Bordetella pertussis tRNA-specific 2-thiouridylase MnmA (mnmA)

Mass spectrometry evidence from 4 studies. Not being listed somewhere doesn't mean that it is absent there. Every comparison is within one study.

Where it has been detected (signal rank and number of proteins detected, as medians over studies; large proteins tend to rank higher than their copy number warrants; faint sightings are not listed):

* cultured cells  #510 of 1500 (3 studies, 320 to 930)

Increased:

* hfq deletion vs wild type, both in iron-replete medium [Bordetella pertussis Tohama I cultured in Steiner-Scholte medium]: 3.3x (n=4)
* hfq deletion vs wild type, both in iron-depleted medium [Bordetella pertussis Tohama I cultured in Steiner-Scholte medium]: 2.1x (n=4)

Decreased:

* JN1 rplN 5'-UTR mutant vs wild type [Bordetella pertussis Tohama I bacterial cells grown in Stainer-Scholte medium]: 1.6x (n=3)